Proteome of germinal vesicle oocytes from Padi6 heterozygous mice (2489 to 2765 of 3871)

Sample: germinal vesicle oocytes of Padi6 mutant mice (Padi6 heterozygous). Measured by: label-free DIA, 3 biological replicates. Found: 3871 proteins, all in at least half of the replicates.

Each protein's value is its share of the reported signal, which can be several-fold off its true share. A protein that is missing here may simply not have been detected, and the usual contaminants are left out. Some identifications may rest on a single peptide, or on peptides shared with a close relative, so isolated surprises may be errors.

| gene name | accession | protein | amount (ppm) |
| --- | --- | --- | --- |
| Sipa1 | P46062 | Signal-induced proliferation-associated protein 1 | 16 |
| Hid1 | Q8R1F6 | Protein HID1 | 16 |
| Denr | Q9CQJ6 | Density-regulated protein | 16 |
| Marcks | P26645 | Myristoylated alanine-rich C-kinase substrate | 16 |
| Slc25a22 | Q9D6M3 | Mitochondrial glutamate carrier 1 | 16 |
| Tbc1d10b | Q8BHL3 | TBC1 domain family member 10B | 16 |
| Gucy2e | P52785 | Retinal guanylyl cyclase 1 | 16 |
| Rock2 | P70336 | Rho-associated protein kinase 2 | 16 |
| Lgsn | Q8CIX8 | Lengsin | 16 |
| Piwil1 | Q9JMB7 | Piwi-like protein 1 | 16 |
| Cdc34 | Q8CFI2 | Ubiquitin-conjugating enzyme E2 R1 | 16 |
| Rpusd4 | Q9CWX4 | Pseudouridylate synthase RPUSD4, mitochondrial | 16 |
| Nudt19 | P11930 | Acyl-coenzyme A diphosphatase NUDT19 | 16 |
| Pals2 | Q9JLB0 | Protein PALS2 | 16 |
| Vps11 | Q91W86 | Vacuolar protein sorting-associated protein 11 homolog | 16 |
| Ehd1 | Q9WVK4 | EH domain-containing protein 1 | 16 |
| Magt1 | Q9CQY5 | Dolichyl-diphosphooligosaccharide--protein glycosyltransferase subunit MAGT1 | 16 |
| Sgpl1 | Q8R0X7 | Sphingosine-1-phosphate lyase 1 | 16 |
| Clcn7 | O70496 | H(+)/Cl(-) exchange transporter 7 | 16 |
| Znfx1 | Q8R151 | NFX1-type zinc finger-containing protein 1 | 16 |
| Tom1l1 | Q923U0 | TOM1-like protein 1 | 16 |
| Npm3 | Q9CPP0 | Nucleoplasmin-3 | 16 |
| Dag1 | Q62165 | Dystroglycan 1 | 16 |
| Mto1 | Q923Z3 | 5-taurinomethyluridine-[tRNA] synthase subunit MTO1, mitochondrial | 16 |
| Bcar3 | Q9QZK2 | Breast cancer anti-estrogen resistance protein 3 homolog | 16 |
| Zc3h15 | Q3TIV5 | Zinc finger CCCH domain-containing protein 15 | 16 |
| Dennd1a | Q8K382 | DENN domain-containing protein 1A | 16 |
| Maea | Q4VC33 | E3 ubiquitin-protein transferase MAEA | 16 |
| Arglu1 | Q3UL36 | Arginine and glutamate-rich protein 1 | 16 |
| Tubgcp2 | Q921G8 | Gamma-tubulin complex component 2 | 16 |
| Arfgef2/Arfgef1 | A2A5R2 | Brefeldin A-inhibited guanine nucleotide-exchange protein 2 | 16 |
| Mthfd2 | P18155 | Bifunctional methylenetetrahydrofolate dehydrogenase/cyclohydrolase, mitochondrial | 16 |
| Vps13a | Q5H8C4 | Intermembrane lipid transfer protein VPS13A | 16 |
| Lrrc8a | Q80WG5 | Volume-regulated anion channel subunit LRRC8A | 16 |
| Slc15a4 | Q91W98 | Solute carrier family 15 member 4 | 16 |
| Tmem87b | Q8BKU8 | Transmembrane protein 87B | 16 |
| Tdrd3 | Q91W18 | Tudor domain-containing protein 3 | 16 |
| Ccz1 | Q8C1Y8 | Vacuolar fusion protein CCZ1 homolog | 16 |
| Stam2 | O88811 | Signal transducing adapter molecule 2 | 16 |
| Pex13 | Q9D0K1 | Peroxisomal membrane protein PEX13 | 16 |
| Nxn | P97346 | Nucleoredoxin | 16 |
| Naa11 | Q3UX61 | N-alpha-acetyltransferase 11 | 16 |
| Vil1 | Q62468 | Villin-1 | 16 |
| Srrt | Q99MR6 | Serrate RNA effector molecule homolog | 16 |
| Lsm8 | Q6ZWM4 | U6 snRNA-associated Sm-like protein LSm8 | 15 |
| H2-K1 | P03991 | H-2 class I histocompatibility antigen, K-W28 alpha chain | 15 |
| Fbxl4 | Q8BH70 | F-box/LRR-repeat protein 4 | 15 |
| B3galnt1 | Q920V1 | UDP-GalNAc:beta-1,3-N-acetylgalactosaminyltransferase 1 | 15 |
| Hspa1l | P16627 | Heat shock 70 kDa protein 1-like | 15 |
| Optn | Q8K3K8 | Optineurin | 15 |
| Praf2 | Q9JIG8 | PRA1 family protein 2 | 15 |
| Cotl1 | Q9CQI6 | Coactosin-like protein | 15 |
| Mrpl28 | Q9D1B9 | Large ribosomal subunit protein bL28m | 15 |
| Dhx36 | Q8VHK9 | ATP-dependent DNA/RNA helicase DHX36 | 15 |
| Tmed3 | Q78IS1 | Transmembrane emp24 domain-containing protein 3 | 15 |
| Taf7 | Q9R1C0 | Transcription initiation factor TFIID subunit 7 | 15 |
| Ugdh | O70475 | UDP-glucose 6-dehydrogenase | 15 |
| Pzp | Q61838 | Pregnancy zone protein | 15 |
| Uvrag | Q8K245 | UV radiation resistance-associated protein | 15 |
| Dym | Q8CHY3 | Dymeclin | 15 |
| Dpm1 | O70152 | Dolichol-phosphate mannosyltransferase subunit 1 | 15 |
| Nudt3 | Q9JI46 | Diphosphoinositol polyphosphate phosphohydrolase 1 | 15 |
| Rab3a | P63011 | Ras-related protein Rab-3A | 15 |
| Anxa4 | P97429 | Annexin A4 | 15 |
| Alkbh5 | Q3TSG4 | RNA demethylase ALKBH5 | 15 |
| Elp1 | Q7TT37 | Elongator complex protein 1 | 15 |
| Sytl4 | Q9R0Q1 | Synaptotagmin-like protein 4 | 15 |
| Mtpap | Q9D0D3 | Poly(A) RNA polymerase, mitochondrial | 15 |
| Trappc12 | Q8K2L8 | Trafficking protein particle complex subunit 12 | 15 |
| Ppp6r3 | Q922D4 | Serine/threonine-protein phosphatase 6 regulatory subunit 3 | 15 |
| Gpn1 | Q8VCE2 | GPN-loop GTPase 1 | 15 |
| Axl | Q00993 | Tyrosine-protein kinase receptor UFO | 15 |
| Appl1 | Q8K3H0 | DCC-interacting protein 13-alpha | 15 |
| Sumf2 | Q8BPG6 | Inactive C-alpha-formylglycine-generating enzyme 2 | 15 |
| Ppil1 | Q9D0W5 | Peptidyl-prolyl cis-trans isomerase-like 1 | 15 |
| Crot | Q9DC50 | Peroxisomal carnitine O-octanoyltransferase | 15 |
| Zfyve16 | Q80U44 | Zinc finger FYVE domain-containing protein 16 | 15 |
| Wdtc1 | Q80ZK9 | WD and tetratricopeptide repeats protein 1 | 15 |
| Brox | Q8K2Q7 | BRO1 domain-containing protein BROX | 15 |
| Snap47 | Q8R570 | Synaptosomal-associated protein 47 | 15 |
| Gcdh | Q60759 | Glutaryl-CoA dehydrogenase, mitochondrial | 15 |
| Ubqln1 | Q8R317 | Ubiquilin-1 | 15 |
| Dync1li2 | Q6PDL0 | Cytoplasmic dynein 1 light intermediate chain 2 | 15 |
| Ogfr | Q99PG2 | Opioid growth factor receptor | 15 |
| Snrpg | P62309 | Small nuclear ribonucleoprotein G | 15 |
| Prkar2b | P31324 | cAMP-dependent protein kinase type II-beta regulatory subunit | 15 |
| Diaph3 | Q9Z207 | Protein diaphanous homolog 3 | 15 |
| Ptpn23 | Q6PB44 | Tyrosine-protein phosphatase non-receptor type 23 | 15 |
| Dock1 | Q8BUR4 | Dedicator of cytokinesis protein 1 | 15 |
| Mrps22 | Q9CXW2 | Small ribosomal subunit protein mS22 | 15 |
| Nipsnap3b | Q9CQE1 | Protein NipSnap homolog 3B | 15 |
| Ppp2cb | P62715 | Serine/threonine-protein phosphatase 2A catalytic subunit beta isoform | 15 |
| Prkar2a | P12367 | cAMP-dependent protein kinase type II-alpha regulatory subunit | 15 |
| Oog3 | Q3UWY1 | Oogenesin-3 | 15 |
| Rps6kb1 | Q8BSK8 | Ribosomal protein S6 kinase beta-1 | 15 |
| Wdhd1 | P59328 | WD repeat and HMG-box DNA-binding protein 1 | 15 |
| Wdr12 | Q9JJA4 | Ribosome biogenesis protein WDR12 | 15 |
| Agap1 | Q8BXK8 | Arf-GAP with GTPase, ANK repeat and PH domain-containing protein 1 | 15 |
| Xrcc4 | Q924T3 | DNA repair protein XRCC4 | 15 |
| Fig4 | Q91WF7 | Polyphosphoinositide phosphatase | 15 |
| Knstrn | Q9D9Z1 | Small kinetochore-associated protein | 15 |
| Etfdh | Q921G7 | Electron transfer flavoprotein-ubiquinone oxidoreductase, mitochondrial | 15 |
| Hikeshi | Q9DD02 | Protein Hikeshi | 15 |
| Cluh | Q5SW19 | Clustered mitochondria protein homolog | 15 |
| Afg3l1 | Q920A7 | Mitochondrial inner membrane m-AAA protease component AFG3L1 | 15 |
| Ddrgk1 | Q80WW9 | DDRGK domain-containing protein 1 | 15 |
| Supv3l1 | Q80YD1 | ATP-dependent RNA helicase SUPV3L1, mitochondrial | 15 |
| Decr1 | Q9CQ62 | 2,4-dienoyl-CoA reductase [(3E)-enoyl-CoA-producing], mitochondrial | 15 |
| Pmpca | Q9DC61 | Mitochondrial-processing peptidase subunit alpha | 15 |
| Sec62 | Q8BU14 | Translocation protein SEC62 | 15 |
| Ppp1cb | P62141 | Serine/threonine-protein phosphatase PP1-beta catalytic subunit | 14 |
| Tln1 | P26039 | Talin-1 | 14 |
| Ube4a | E9Q735 | Ubiquitin conjugation factor E4 A | 14 |
| Q8BGC1 | Q8BGC1 | UPF0489 protein C5orf22 homolog | 14 |
| Nup155 | Q99P88 | Nuclear pore complex protein Nup155 | 14 |
| Lonp2 | Q9DBN5 | Lon protease homolog 2, peroxisomal | 14 |
| Hgh1 | Q8C3I8 | Protein HGH1 homolog | 14 |
| Cog1 | Q9Z160 | Conserved oligomeric Golgi complex subunit 1 | 14 |
| Ncald | Q91X97 | Neurocalcin-delta | 14 |
| Styk1 | Q6J9G1 | Tyrosine-protein kinase STYK1 | 14 |
| Acin1 | Q9JIX8 | Apoptotic chromatin condensation inducer in the nucleus | 14 |
| Exosc9 | Q9JHI7 | Exosome complex component RRP45 | 14 |
| Cd151 | O35566 | CD151 antigen | 14 |
| Trim32 | Q8CH72 | E3 ubiquitin-protein ligase TRIM32 | 14 |
| Celf2 | Q9Z0H4 | CUGBP Elav-like family member 2 | 14 |
| Tnfaip8 | Q921Z5 | Tumor necrosis factor alpha-induced protein 8 | 14 |
| Bcas2 | Q9D287 | Pre-mRNA-splicing factor SPF27 | 14 |
| Gpm6b | P35803 | Neuronal membrane glycoprotein M6-b | 14 |
| Hagh | Q99KB8 | Hydroxyacylglutathione hydrolase, mitochondrial | 14 |
| Wdr18 | Q4VBE8 | WD repeat-containing protein 18 | 14 |
| Ube4b | Q9ES00 | Ubiquitin conjugation factor E4 B | 14 |
| Gale | Q8R059 | UDP-glucose 4-epimerase | 14 |
| Fdx2 | Q9CPW2 | Ferredoxin-2, mitochondrial | 14 |
| Farp1 | F8VPU2 | FERM, ARHGEF and pleckstrin domain-containing protein 1 | 14 |
| Ykt6 | Q9CQW1 | Synaptobrevin homolog YKT6 | 14 |
| Thnsl1 | Q8BH55 | Threonine synthase-like 1 | 14 |
| Gigyf2 | Q6Y7W8 | GRB10-interacting GYF protein 2 | 14 |
| Crlf3 | Q9Z2L7 | Cytokine receptor-like factor 3 | 14 |
| Rbbp5 | Q8BX09 | Retinoblastoma-binding protein 5 | 14 |
| Tmx1 | Q8VBT0 | Thioredoxin-related transmembrane protein 1 | 14 |
| Myef2 | Q8C854 | Myelin expression factor 2 | 14 |
| Rrbp1 | Q99PL5 | Ribosome-binding protein 1 | 14 |
| Rnps1 | Q99M28 | RNA-binding protein with serine-rich domain 1 | 14 |
| Trmt11 | Q9CWH5 | tRNA (guanine(10)-N(2))-methyltransferase TRMT11 | 14 |
| Baiap2l1 | Q9DBJ3 | BAR/IMD domain-containing adapter protein 2-like 1 | 14 |
| Ilf3 | Q9Z1X4 | Interleukin enhancer-binding factor 3 | 14 |
| Magi1 | Q6RHR9 | Membrane-associated guanylate kinase, WW and PDZ domain-containing protein 1 | 14 |
| Carmil2 | Q3V3V9 | Capping protein, Arp2/3 and myosin-I linker protein 2 | 14 |
| Sar1a | P36536 | Small COPII coat GTPase SAR1A | 14 |
| Lsm7 | Q9CQQ8 | U6 snRNA-associated Sm-like protein LSm7 | 14 |
| Nudt21 | Q9CQF3 | Cleavage and polyadenylation specificity factor subunit 5 | 14 |
| Ngef | Q8CHT1 | Ephexin-1 | 14 |
| Abi1 | Q8CBW3 | Abl interactor 1 | 14 |
| Plp2 | Q9R1Q7 | Proteolipid protein 2 | 14 |
| Rps6kb2 | Q9Z1M4 | Ribosomal protein S6 kinase beta-2 | 14 |
| Iqsec2 | Q5DU25 | IQ motif and SEC7 domain-containing protein 2 | 14 |
| Pan3 | Q640Q5 | PAN2-PAN3 deadenylation complex subunit Pan3 | 14 |
| Sf3a3 | Q9D554 | Splicing factor 3A subunit 3 | 14 |
| Slc12a6 | Q924N4 | Solute carrier family 12 member 6 | 14 |
| Cmtr1 | Q9DBC3 | Cap-specific mRNA (nucleoside-2'-O-)-methyltransferase 1 | 14 |
| F8a1 | Q00558 | 40-kDa huntingtin-associated protein | 14 |
| Ubqln2 | Q9QZM0 | Ubiquilin-2 | 14 |
| Rbm3 | O89086 | RNA-binding protein 3 | 14 |
| Erlec1 | Q8VEH8 | Endoplasmic reticulum lectin 1 | 14 |
| Eif4g3 | Q80XI3 | Eukaryotic translation initiation factor 4 gamma 3 | 14 |
| Actl6a | Q9Z2N8 | Actin-like protein 6A | 14 |
| Rfx5 | Q9JL61 | DNA-binding protein Rfx5 | 14 |
| Akt3 | Q9WUA6 | RAC-gamma serine/threonine-protein kinase | 14 |
| Laptm4a | Q60961 | Lysosomal-associated transmembrane protein 4A | 14 |
| Nup85 | Q8R480 | Nuclear pore complex protein Nup85 | 14 |
| Cetn2 | Q9R1K9 | Centrin-2 | 14 |
| Mbd3 | Q9Z2D8 | Methyl-CpG-binding domain protein 3 | 14 |
| Cr1l | Q64735 | Complement component receptor 1-like protein | 14 |
| Stk38 | Q91VJ4 | Serine/threonine-protein kinase 38 | 14 |
| Cog3 | Q8CI04 | Conserved oligomeric Golgi complex subunit 3 | 14 |
| Npr2 | Q6VVW5 | Atrial natriuretic peptide receptor 2 | 14 |
| Vps13c | Q8BX70 | Intermembrane lipid transfer protein VPS13C | 14 |
| Csrp2 | P97314 | Cysteine and glycine-rich protein 2 | 13 |
| Uqcrh | P99028 | Cytochrome b-c1 complex subunit 6, mitochondrial | 13 |
| Smarca4 | Q3TKT4 | SWI/SNF-related matrix-associated actin-dependent regulator of chromatin subfamily A member 4 | 13 |
| Fcsk | Q7TMC8 | L-fucose kinase | 13 |
| Nudt2 | P56380 | Bis(5'-nucleosyl)-tetraphosphatase [asymmetrical] | 13 |
| Pi4ka | E9Q3L2 | Phosphatidylinositol 4-kinase alpha | 13 |
| Pde6d | O55057 | Retinal rod rhodopsin-sensitive cGMP 3',5'-cyclic phosphodiesterase subunit delta | 13 |
| Lig1 | P37913 | DNA ligase 1 | 13 |
| Cyria | Q8BHZ0 | CYFIP-related Rac1 interactor A | 13 |
| Csnk1g1 | Q8BTH8 | Casein kinase I isoform gamma-1 | 13 |
| Mapkap1 | Q8BKH7 | Target of rapamycin complex 2 subunit MAPKAP1 | 13 |
| Mrpl40 | Q9Z2Q5 | Large ribosomal subunit protein mL40 | 13 |
| Mprip | P97434 | Myosin phosphatase Rho-interacting protein | 13 |
| Rbm39 | Q8VH51 | RNA-binding protein 39 | 13 |
| Wnt6 | P22727 | Protein Wnt-6 | 13 |
| Flot2 | Q60634 | Flotillin-2 | 13 |
| C2cd2 | E9Q3C1 | C2 domain-containing protein 2 | 13 |
| Pde1b | Q01065 | Dual specificity calcium/calmodulin-dependent 3',5'-cyclic nucleotide phosphodiesterase 1B | 13 |
| Ap2a2 | P17427 | AP-2 complex subunit alpha-2 | 13 |
| Xpot | Q9CRT8 | Exportin-T | 13 |
| Pole3 | Q9JKP7 | DNA polymerase epsilon subunit 3 | 13 |
| Ska3 | Q8C263 | SKA complex subunit 3 | 13 |
| Pold3 | Q9EQ28 | DNA polymerase delta subunit 3 | 13 |
| Polr2i | P60898 | DNA-directed RNA polymerase II subunit RPB9 | 13 |
| Mapk9 | Q9WTU6 | Mitogen-activated protein kinase 9 | 13 |
| Vps52 | Q8C754 | Vacuolar protein sorting-associated protein 52 homolog | 13 |
| Cep41 | Q99NF3 | Centrosomal protein of 41 kDa | 13 |
| Ube2h | P62257 | Ubiquitin-conjugating enzyme E2 H | 13 |
| Ppwd1 | Q8CEC6 | Peptidylprolyl isomerase domain and WD repeat-containing protein 1 | 13 |
| Eif2ak4 | Q9QZ05 | eIF-2-alpha kinase GCN2 | 13 |
| Srsf9 | Q9D0B0 | Serine/arginine-rich splicing factor 9 | 13 |
| Selenbp1/Selenbp2 | P17563 | Methanethiol oxidase | 13 |
| Txndc2 | Q6P902 | Thioredoxin domain-containing protein 2 | 13 |
| Txlng | Q8BHN1 | Gamma-taxilin | 13 |
| Ercc6l | Q8BHK9 | DNA excision repair protein ERCC-6-like | 13 |
| Kif11 | Q6P9P6 | Kinesin-like protein KIF11 | 13 |
| Prpf3 | Q922U1 | U4/U6 small nuclear ribonucleoprotein Prp3 | 13 |
| Mtnd5 | P03921 | NADH-ubiquinone oxidoreductase chain 5 | 13 |
| Ncbp2 | Q9CQ49 | Nuclear cap-binding protein subunit 2 | 13 |
| Dicer1 | Q8R418 | Endoribonuclease Dicer | 13 |
| Mcfd2 | Q8K5B2 | Multiple coagulation factor deficiency protein 2 homolog | 13 |
| Gadd45gip1 | Q9CR59 | Large ribosomal subunit protein mL64 | 13 |
| Iqsec1 | Q8R0S2 | IQ motif and SEC7 domain-containing protein 1 | 13 |
| Hint3 | Q9CPS6 | Adenosine 5'-monophosphoramidase HINT3 | 13 |
| Sars2 | Q9JJL8 | Serine--tRNA ligase, mitochondrial | 13 |
| Nck2 | O55033 | Cytoplasmic protein NCK2 | 13 |
| Chmp6 | P0C0A3 | Charged multivesicular body protein 6 | 13 |
| Cibar1 | Q8BP22 | CBY1-interacting BAR domain-containing protein 1 | 13 |
| Dynlrb1 | P62627 | Dynein light chain roadblock-type 1 | 13 |
| Nudt14 | Q9D142 | Uridine diphosphate glucose pyrophosphatase NUDT14 | 13 |
| Tmem97 | Q8VD00 | Sigma intracellular receptor 2 | 13 |
| Abhd6 | Q8R2Y0 | Monoacylglycerol lipase ABHD6 | 13 |
| Thrap3 | Q569Z6 | Thyroid hormone receptor-associated protein 3 | 13 |
| Mdc1 | Q5PSV9 | Mediator of DNA damage checkpoint protein 1 | 13 |
| Pla2g6 | P97819 | 85/88 kDa calcium-independent phospholipase A2 | 13 |
| Bclaf1 | Q8K019 | Bcl-2-associated transcription factor 1 | 13 |
| Tango2 | P54797 | Transport and Golgi organization 2 homolog | 13 |
| Rab39b | Q8BHC1 | Ras-related protein Rab-39B | 13 |
| Shtn1 | Q8K2Q9 | Shootin-1 | 13 |
| Prkdc | P97313 | DNA-dependent protein kinase catalytic subunit | 13 |
| Abhd11 | Q8K4F5 | sn-1-specific diacylglycerol lipase ABHD11 | 13 |
| Rusf1 | Q91W34 | RUS family member 1 | 13 |
| Slc7a2 | P18581 | Cationic amino acid transporter 2 | 13 |
| Cat | P24270 | Catalase | 13 |
| Pigo | Q9JJI6 | GPI ethanolamine phosphate transferase 3, catalytic subunit | 13 |
| Pdp1 | Q3UV70 | [Pyruvate dehydrogenase [acetyl-transferring]]-phosphatase 1, mitochondrial | 13 |
| Mtmr3 | Q8K296 | Phosphatidylinositol-3,5-bisphosphate 3-phosphatase MTMR3 | 13 |
| Ccar1 | Q8CH18 | Cell division cycle and apoptosis regulator protein 1 | 13 |
| Memo1 | Q91VH6 | Protein MEMO1 | 13 |
| Pigt | Q8BXQ2 | GPI-anchor transamidase component PIGT | 13 |
| Enah | Q03173 | Protein enabled homolog | 12 |
| Csnk1g3 | Q8C4X2 | Casein kinase I isoform gamma-3 | 12 |
| Acss2 | Q9QXG4 | Acetyl-coenzyme A synthetase, cytoplasmic | 12 |
| Slc12a2 | P55012 | Solute carrier family 12 member 2 | 12 |
| Btla | Q7TSA3 | B- and T-lymphocyte attenuator | 12 |
| Gnb1l | Q9EQ15 | Guanine nucleotide-binding protein subunit beta-like protein 1 | 12 |
| Ptgr2 | Q8VDQ1 | Prostaglandin reductase 2 | 12 |
| Fbln1 | Q08879 | Fibulin-1 | 12 |
| Rfc4 | Q99J62 | Replication factor C subunit 4 | 12 |
| Gatad2a | Q8CHY6 | Transcriptional repressor p66 alpha | 12 |
| Cpox | P36552 | Oxygen-dependent coproporphyrinogen-III oxidase, mitochondrial | 12 |
| Tmem9 | Q9CR23 | Proton-transporting V-type ATPase complex assembly regulator TMEM9 | 12 |
| Mettl26 | Q9DCS2 | Methyltransferase-like 26 | 12 |
| Wdr44 | Q6NVE8 | WD repeat-containing protein 44 | 12 |
| Mrpl21 | Q9D1N9 | Large ribosomal subunit protein bL21m | 12 |
| Fkbp5 | Q64378 | Peptidyl-prolyl cis-trans isomerase FKBP5 | 12 |
| Sf1 | Q64213 | Splicing factor 1 | 12 |
| Ptdss2 | Q9Z1X2 | Phosphatidylserine synthase 2 | 12 |
| Ube2w | Q8VDW4 | Ubiquitin-conjugating enzyme E2 W | 12 |
| Pcyt2 | Q922E4 | Ethanolamine-phosphate cytidylyltransferase | 12 |
| Zfyve19 | Q9DAZ9 | Abscission/NoCut checkpoint regulator | 12 |
| Cdc42bpb | Q7TT50 | Serine/threonine-protein kinase MRCK beta | 12 |
| Itga2 | Q62469 | Integrin alpha-2 | 12 |
| Cmtm4 | Q8CJ61 | CKLF-like MARVEL transmembrane domain-containing protein 4 | 12 |
| Vipas39 | Q8BGQ1 | Spermatogenesis-defective protein 39 homolog | 12 |
| Lrrc8e | Q66JT1 | Volume-regulated anion channel subunit LRRC8E | 12 |
| Wrnip1 | Q91XU0 | ATPase WRNIP1 | 12 |
| Camk4 | P08414 | Calcium/calmodulin-dependent protein kinase type IV | 12 |
| Ccdc25 | Q78PG9 | Coiled-coil domain-containing protein 25 | 12 |
| Tspan9 | Q8BJU2 | Tetraspanin-9 | 12 |